# Acyl carrier protein, mitochondrial (NDUFAB1) in Bos taurus

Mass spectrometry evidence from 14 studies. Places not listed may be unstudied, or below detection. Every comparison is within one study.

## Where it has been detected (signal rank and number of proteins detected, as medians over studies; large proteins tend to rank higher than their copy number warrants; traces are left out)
granulosa cells  #390 of 4100 (1 study)
4-6 cell embryo  #340 of 1600 (1 study)
8-12 cell embryo  #340 of 1600 (1 study)
sperm  #370 of 1600 (2 studies, 190 to 560)
embryo  #430 of 1700 (1 study)
rumen wall  #250 of 560 (1 study)
blastocyst  #770 of 2000 (1 study)
oocytes  #580 of 840 (1 study)
anterior pituitary  #1300 of 3800 (1 study)
arcuate nucleus  #1700 of 4300 (1 study)
rumen epithelium  #1600 of 3000 (1 study)
kidney  #2400 of 5200 (1 study)
submandibular gland  #2100 of 3100 (1 study)

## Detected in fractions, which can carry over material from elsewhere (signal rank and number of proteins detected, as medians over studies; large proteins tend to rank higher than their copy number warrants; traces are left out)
heart, mitochondria  #130 of 3500 (1 study)
rod outer segments, membranes  #680 of 2900 (1 study)